CGREF1, Cell growth regulator with EF hand domain protein 1 in Homo sapiens

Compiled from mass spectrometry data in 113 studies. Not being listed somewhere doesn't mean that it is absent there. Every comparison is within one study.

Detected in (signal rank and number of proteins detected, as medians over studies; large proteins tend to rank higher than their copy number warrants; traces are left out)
cerebrospinal fluid	rank 270 of 750 (27 studies, middle half 240 to 350)
nucleus pulposus	rank 460 of 830 (1 study)
inner annulus fibrosus	rank 540 of 970 (1 study)
vitreous humor	rank 440 of 640 (1 study)
saliva	rank 550 of 820 (1 study)
NP/inner annulus fibrosus	rank 610 of 990 (1 study)
JJN-3 cells	rank 1900 of 8400 (1 study)
jejunal enterocytes	rank 1700 of 6200 (1 study)
sputum	rank 670 of 960 (1 study)
oocytes	rank 1000 of 1900 (1 study)
amniotic fluid	rank 970 of 1800 (1 study)
bronchoalveolar lavage fluid	rank 1000 of 2000 (1 study)
outer annulus fibrosus	rank 950 of 1500 (1 study)
mammary xenograft tumor (Homo sapiens with Mus musculus)	rank 2300 of 8100 (1 study)
SK-BR-3 cells	rank 1900 of 5700 (2 studies, 1400 to 2500)
ME-1 cells	rank 2300 of 5800 (1 study)
OCI-AML2 cells	rank 2600 of 5200 (2 studies, 2500 to 2800)
SaOS-2 cells	rank 2700 of 5400 (2 studies, 980 to 4500)
colorectal tumor	rank 3900 of 10000 (1 study)
ARPE-19 cells	rank 3500 of 8300 (1 study)
OCI-AML5 cells	rank 3100 of 5900 (1 study)
PL-21 cells	rank 3000 of 5700 (1 study)
SK-N-BE(2)-C cells	rank 2800 of 4700 (1 study)
Mono-Mac-6 cells	rank 3200 of 6000 (1 study)
ML-2 cells	rank 3200 of 5800 (1 study)
Kasumi-1 cells	rank 2700 of 4200 (3 studies, 1600 to 3100)
22Rv1 cells	rank 3500 of 6600 (2 studies, 2900 to 4100)
VCaP cells	rank 3400 of 6300 (2 studies, 3300 to 3500)
MOLM-13 cells	rank 3400 of 5800 (3 studies, 1400 to 4900)
hepatocytes	rank 3200 of 5100 (1 study)
prostate cancer cells	rank 4500 of 9600 (1 study)
hepatic stellate cells	rank 3800 of 6400 (1 study)
HL-60 cells	rank 3600 of 5700 (1 study)
PC-3 cells	rank 4200 of 7500 (2 studies, 3700 to 4700)
SUM159PT cells	rank 4100 of 7200 (1 study)
SIG-M5 cells	rank 3700 of 5800 (1 study)
MCF7 and T47D cells	rank 4200 of 7400 (1 study)
SKM-1 cells	rank 3800 of 6000 (1 study)
liver spheroids	rank 3800 of 5900 (1 study)
NCI-H929 cells	rank 4700 of 8500 (1 study)
MM6 cells	rank 3900 of 5900 (1 study)
jejunal mucosa	rank 4100 of 6400 (1 study)
T47D cells	rank 4100 of 6200 (2 studies, 3900 to 4200)
THP-1 cells	rank 4100 of 6300 (2 studies, 3900 to 4300)
LNCaP AI cells	rank 4300 of 6700 (1 study)
synovial membrane	rank 4300 of 7000 (1 study)
MV4-11 cells	rank 4100 of 6000 (3 studies, 590 to 6400)
HepG2 cells	rank 4500 of 7300 (4 studies, 2900 to 5300)
HT-29 cells	rank 5200 of 9400 (2 studies)
KG-1 cells	rank 4200 of 6000 (1 study)
KCNR cells	rank 5100 of 8700 (1 study)
MIA PaCa-2 cells	rank 4400 of 6500 (2 studies, 4000 to 4800)
A-498 cells	rank 4700 of 7400 (1 study)
patient-derived tumoroids	rank 4500 of 6600 (1 study)
U2OS cells	rank 5000 of 8000 (1 study)
LP-1 cells	rank 5100 of 8100 (1 study)
LS1034 cells	rank 5000 of 7900 (1 study)
MCF-7 cells	rank 5000 of 7900 (4 studies, 4700 to 5300)
MAST109 cells	rank 5400 of 8700 (1 study)
SW480 cells	rank 5300 of 7900 (1 study)
SW1463 cells	rank 5600 of 8600 (1 study)
SH-SY5Y cells	rank 5900 of 9000 (4 studies, 4900 to 6700)
SW620 cells	rank 5500 of 7900 (1 study)
PANC-1 cells	rank 5800 of 8600 (1 study)
Mast97 cells	rank 6100 of 8700 (1 study)
LS180 cells	rank 6800 of 11000 (1 study)
MDA-MB-468 cells	rank 7400 of 11000 (1 study)

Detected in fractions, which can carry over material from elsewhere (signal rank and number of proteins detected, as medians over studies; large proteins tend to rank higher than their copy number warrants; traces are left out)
colorectal cancer organoids, culture medium	rank 370 of 3700 (1 study)
SW480 cells, culture medium	rank 470 of 3700 (2 studies, 440 to 500)
cerebrospinal fluid, bead-enriched fraction	rank 250 of 880 (1 study)
LS1034 cells, culture medium	rank 740 of 5700 (1 study)
RKO cells, culture medium	rank 540 of 2200 (1 study)

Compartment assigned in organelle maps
nucleus (UniProt gives secreted)	NCI-H1568 cells
endoplasmic reticulum (UniProt gives secreted)	THP-1 cells
plasma membrane	A549 cells

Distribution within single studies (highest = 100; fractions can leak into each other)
prostate cancer cell lines 100, bone cancer cell lines 39, skin cancer cell lines 24, breast cancer cell lines 23, down to thyroid cancer cells 1
SK-BR-3 cells 100, HCC1569 cells 48, LCC2 cells 43, BT-549 cells 35, down to HCC1937 cells 19
T47D cells 100, HCC1419 cells 73, HCC38 cells 70, MCF7 cells 51, down to BT-20 cells 23
HCC2157 cells 100, SUM185PE cells 45, MDA-MB-453 cells 25, BT-549 cells 23, down to MDA-MB-231 cells 10
ME-1 cells 100, OCI-AML2 cells 86, MM1 cells 75, OCI-AML5 cells 57, down to KG-1a cells 16

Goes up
human 22Rv1 prostate cancer cells; long-term zinc treatment vs untreated: 1.8× (n=3)
primary B cells isolated from human peripheral blood and cultured; EBV infection (2 days) vs uninfected: 2.9× (n=3)
primary B cells isolated from human peripheral blood and cultured; EBV infection (4 days) vs uninfected: 8.2× (n=3)
primary B cells isolated from human peripheral blood and cultured; EBV infection (7 days) vs uninfected: 12× (n=3)
primary B cells isolated from human peripheral blood and cultured; EBV infection (14 days) vs uninfected: 10× (n=3)
primary B cells isolated from human peripheral blood and cultured; EBV infection (28 days) vs uninfected: 6.5× (n=3)
chondrocytes freshly isolated from knee cartilage of people with osteoarthritis; high-grade (degraded) vs low-grade (intact) cartilage from the same patients: 1.6× (n=68)
human HEK293 cells; SDHA knockout vs control: 2.1× (n=3)
human Hs578T breast cancer cells; CD44 siRNA knockdown vs control: 1.3× (n=3)
human Ff-I01 iPSCs differentiated into hepatocyte-like cells in 2D culture; day 4 of differentiation vs day 0 iPSCs: 3× (n=2)
early-stage non-small cell lung cancer tumours; large cell carcinoma vs adenocarcinoma: 1.8× (n=22)
conditioned medium of human MIA PaCa-2 cells; MMP15 siRNA vs control siRNA: 1.6× (n=3)
human NB1 neuroblastoma cells; ALKAL2 with lorlatinib vs ALKAL2 alone, 24 h: 1.3× (n=2)
human high-grade serous ovarian cancer cells; MEK inhibitor (72 h) vs DMSO: 1.6× (n=3)
human PC-3 prostate cancer cells; long-term zinc treatment vs untreated: 1.8× (n=3)
human SH-SY5Y neuroblastoma cells; retinoic acid in 10% FBS for 6 days vs undifferentiated: 4.3× (n=3)
human SH-SY5Y neuroblastoma cells; retinoic acid then retinoic acid plus TPA in 10% FBS for 6 days vs undifferentiated: 4.8× (n=3)
human SH-SY5Y neuroblastoma cells; retinoic acid in 3% FBS for 6 days vs undifferentiated: 2.6× (n=3)
human SH-SY5Y neuroblastoma cells; retinoic acid then retinoic acid plus TPA in 3% FBS for 6 days vs undifferentiated: 3.8× (n=3)
human U-2 OS osteosarcoma cells; CPSF6 knockdown vs non-silencing control, both at 37 °C: 1.8× (n=4)

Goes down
human A549 lung adenocarcinoma cells; bleomycin (60 ug/mL, 72 h) vs DMSO control: 2.7× (n=5)
human A549 lung carcinoma cells; cisplatin vs dimethylformamide vehicle: 3.4× (n=5)
albumin-depleted amniotic fluid from pregnant women; about 31-33 weeks vs about 26 weeks of gestation: 2.3× (n=7)
differentiated polarized monolayers of human ARPE-19 cells; LPS (24 h) vs untreated: 2× (n=3)
human Calu-3 lung adenocarcinoma cells; ancestral SARS-CoV-2 (3 days) vs not infected: 1.3× (n=3)
cerebrospinal fluid from human donors; 1% blood spike-in vs no blood: 10× (n=4)
human iPSC-derived cells carrying doxycycline-inducible NGN2, cultured feeder-free; day 7 of neuronal induction vs undifferentiated iPSCs: quantified only in iPSC (n=3)
human Ff-I01 iPSCs differentiated into hepatocyte-like cells in 2D culture; day 9 of differentiation vs day 0 iPSCs: 2.4× (n=3)
human Ff-I01 iPSCs differentiated into hepatocyte-like cells in 2D culture; day 11 of differentiation vs day 0 iPSCs: 2.7× (n=3)
human Ff-I01 iPSCs differentiated into hepatocyte-like cells in 2D culture; day 13 of differentiation vs day 0 iPSCs: 1.9× (n=3)
human Ff-I01 iPSCs differentiated into hepatocyte-like cells in 2D culture; day 21 of differentiation vs day 0 iPSCs: 2.2× (n=3)
human JMSU1 bladder cancer cells; erdafitinib-resistant vs parental: 1.5× (n=3)
human MCF7 breast cancer cells; long-term estrogen-deprived (LTED) vs parental, both serum-starved and unstimulated: 3.1× (n=3)
human MCF7 breast cancer cells; tamoxifen-resistant (TAMR) vs parental, both serum-starved and unstimulated: 1.7× (n=3)
human MCF7 breast cancer cells; long-term estrogen-deprived (LTED) cells in their own estrogen-free medium vs parental cells in normal medium: 2.7× (n=3)
human MCF7 breast cancer cells; tamoxifen-resistant (TAMR) cells with 4-hydroxytamoxifen vs parental cells in normal medium: 1.7× (n=3)
human PC-3 prostate cancer cells; β-boswellic acid (50 µM, 48 h) vs untreated: 1.6× (n=3)
human ReNcell neural stem cells differentiated into neurons; day 3 vs day 0 of neuronal induction, 2D culture: 2.4× (n=2)
human ReNcell neural stem cells differentiated into neurons; day 8 vs day 0 of neuronal induction, 2D culture: 1.9× (n=2)
human ReNcell neural stem cells differentiated into neurons; day 18 vs day 0 of neuronal induction, 2D culture: 1.6× (n=2)
human ReNcell neural stem cells differentiated into neurons; day 3 vs day 0 of neuronal induction, 3D culture: 2.2× (n=2); this study has 2 more such comparisons
human SH-SY5Y neuroblastoma cells; differentiated vs undifferentiated, wild type: 2.1× (n=3)
human SK-N-BE2 neuroblastoma cells; VZV infection (48 h) vs uninfected: 1.8× (n=12)
human VCaP prostate cancer cells after 2 days in hormone-deprived medium; 1 nM R1881 for 28 h vs DMSO: 1.6× (n=3)

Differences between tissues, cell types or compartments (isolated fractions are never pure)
Homo sapiens cerebrospinal fluid; extracellular vesicles vs input CSF: 5.8× lower (n=2, technical repeats)